WD repeat-containing protein YMR102C (YMR102C) in Saccharomyces cerevisiae [Q03177]

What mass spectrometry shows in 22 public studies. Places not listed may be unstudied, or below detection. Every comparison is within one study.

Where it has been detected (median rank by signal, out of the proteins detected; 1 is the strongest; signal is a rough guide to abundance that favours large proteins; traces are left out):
cultured cells: rank 2100 of 3800 (14 studies, middle half 1700 to 2500)

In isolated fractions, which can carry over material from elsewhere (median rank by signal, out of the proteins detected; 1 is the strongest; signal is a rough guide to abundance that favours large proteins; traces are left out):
cultured cells, ER membranes, Rtn1 immunoisolation: rank 340 of 1600 (1 study)
cultured cells, nucleus: rank 980 of 3400 (1 study)

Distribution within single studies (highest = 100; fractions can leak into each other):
fractions of cultured cells: ER membranes, Rtn1 immunoisolation 100, crude membranes 19, carbonate-washed membranes 12, whole 11

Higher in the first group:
tunicamycin (4 h) vs untreated, in wild-type Saccharomyces cerevisiae cells grown in SCD medium: 1.6× (n=4)
tunicamycin (4 h) vs untreated, in rpn4 deletion cells, in wild-type Saccharomyces cerevisiae cells grown in SCD medium: 1.7× (n=4)
nitrogen limitation (C/N 30) vs carbon limitation, in Saccharomyces cerevisiae chemostat cultures at dilution rate 0.2 per hour: 1.6× (n=2)
nitrogen limitation (C/N 50) vs carbon limitation, in Saccharomyces cerevisiae chemostat cultures at dilution rate 0.2 per hour: 2× (n=2)
nitrogen limitation (C/N 115) vs carbon limitation, in Saccharomyces cerevisiae chemostat cultures at dilution rate 0.2 per hour: 2.4× (n=2)
ups1Δ vs wild type, in Saccharomyces cerevisiae cells grown in synthetic complete glucose medium: 1.9× (n=4)
PSD1 overexpression import stress vs no stress, in whole-cell lysates of W303 yeast expressing V5-Pdr3: 1.8× (n=3)

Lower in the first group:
desiccated and rehydrated soluble fraction vs total lysate, in clarified lysate of Saccharomyces cerevisiae BY4742 cells from log-phase culture: 1.7× (n=3)

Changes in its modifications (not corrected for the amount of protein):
S10 phosphorylation (Q03177): starvation vs exponential growth, in Saccharomyces cerevisiae BY4741 cells: quantified only in Exponential (n=2)
S105 phosphorylation (Q03177): nitrogen starvation vs exponential growth, wild type, in Saccharomyces cerevisiae wild-type cells grown in synthetic dextrose complete medium: 2.9× lower (n=6)
S234 phosphorylation (Q03177): rapamycin for 1 h vs untreated, in npr1 deletion cells, in Saccharomyces cerevisiae cells grown in synthetic dextrose complete medium: 1.5× lower (n=3)
S235 phosphorylation (Q03177): nitrogen starvation vs exponential growth, wild type, in Saccharomyces cerevisiae wild-type cells grown in synthetic dextrose complete medium: 2.5× lower (n=6)
S27 phosphorylation (Q03177): 8 days of starvation vs exponential growth, both untreated, in Saccharomyces cerevisiae cells grown in SD medium: quantified only in day 8 untreated (n=3)
S27 phosphorylation (Q03177): nitrogen starvation vs exponential growth, wild type, in Saccharomyces cerevisiae wild-type cells grown in synthetic dextrose complete medium: 1.7× higher (n=6)
S528 phosphorylation (Q03177): nitrogen starvation vs exponential growth, wild type, in Saccharomyces cerevisiae wild-type cells grown in synthetic dextrose complete medium: 2.1× lower (n=6)
S531 phosphorylation (Q03177): nitrogen starvation vs exponential growth, wild type, in Saccharomyces cerevisiae wild-type cells grown in synthetic dextrose complete medium: 2× lower (n=6)
S534 phosphorylation (Q03177): nitrogen starvation vs exponential growth, wild type, in Saccharomyces cerevisiae wild-type cells grown in synthetic dextrose complete medium: 1.6× lower (n=6)
S709 phosphorylation (Q03177): PKA inhibitor vs untreated, in exponential growth, in Saccharomyces cerevisiae cells grown in SD medium: 1.8× higher (n=3)
S709 phosphorylation (Q03177): 8 days of starvation vs exponential growth, both untreated, in Saccharomyces cerevisiae cells grown in SD medium: 3× lower (n=3)
S709 phosphorylation (Q03177): nitrogen starvation vs exponential growth, wild type, in Saccharomyces cerevisiae wild-type cells grown in synthetic dextrose complete medium: 2.8× lower (n=6)
S709 phosphorylation (Q03177): starvation vs exponential growth, in Saccharomyces cerevisiae BY4741 cells: 4.7× higher (n=2)
S710 phosphorylation (Q03177): nitrogen starvation vs exponential growth, wild type, in Saccharomyces cerevisiae wild-type cells grown in synthetic dextrose complete medium: 1.7× lower (n=6)
S712 phosphorylation (Q03177): PKA inhibitor vs untreated, in exponential growth, in Saccharomyces cerevisiae cells grown in SD medium: 1.7× higher (n=3)
S712 phosphorylation (Q03177): 8 days of starvation vs exponential growth, both untreated, in Saccharomyces cerevisiae cells grown in SD medium: 16× lower (n=3)
S712 phosphorylation (Q03177): heat shock vs exponential growth, both untreated, in Saccharomyces cerevisiae cells grown in SD medium: 1.7× higher (n=3)
S712 phosphorylation (Q03177): nitrogen starvation vs exponential growth, wild type, in Saccharomyces cerevisiae wild-type cells grown in synthetic dextrose complete medium: 2× lower (n=6)
S712 phosphorylation (Q03177): starvation vs exponential growth, in Saccharomyces cerevisiae BY4741 cells: 5.3× higher (n=2)
S715 phosphorylation (Q03177): PKA inhibitor vs untreated, in exponential growth, in Saccharomyces cerevisiae cells grown in SD medium: 1.9× higher (n=3)
S715 phosphorylation (Q03177): heat shock vs exponential growth, both untreated, in Saccharomyces cerevisiae cells grown in SD medium: 2.1× higher (n=3)
S715 phosphorylation (Q03177): nitrogen starvation vs exponential growth, wild type, in Saccharomyces cerevisiae wild-type cells grown in synthetic dextrose complete medium: 2.2× lower (n=6)
S726 phosphorylation (Q03177): nitrogen starvation vs exponential growth, wild type, in Saccharomyces cerevisiae wild-type cells grown in synthetic dextrose complete medium: 2× lower (n=6)
S750 phosphorylation (Q03177): rapamycin for 1 h vs untreated, in npr1 deletion cells, in Saccharomyces cerevisiae cells grown in synthetic dextrose complete medium: 1.9× lower (n=3)
S791 phosphorylation (Q03177): nitrogen starvation vs exponential growth, wild type, in Saccharomyces cerevisiae wild-type cells grown in synthetic dextrose complete medium: 2.4× lower (n=6)
T102 phosphorylation (Q03177): nitrogen starvation vs exponential growth, wild type, in Saccharomyces cerevisiae wild-type cells grown in synthetic dextrose complete medium: 2.7× lower (n=6)
T762 phosphorylation (Q03177): nitrogen starvation vs exponential growth, wild type, in Saccharomyces cerevisiae wild-type cells grown in synthetic dextrose complete medium: 5.5× lower (n=6)
T771 phosphorylation (Q03177): nitrogen starvation vs exponential growth, wild type, in Saccharomyces cerevisiae wild-type cells grown in synthetic dextrose complete medium: 1.9× lower (n=6)
T788 phosphorylation (Q03177): nitrogen starvation vs exponential growth, wild type, in Saccharomyces cerevisiae wild-type cells grown in synthetic dextrose complete medium: 1.5× lower (n=6)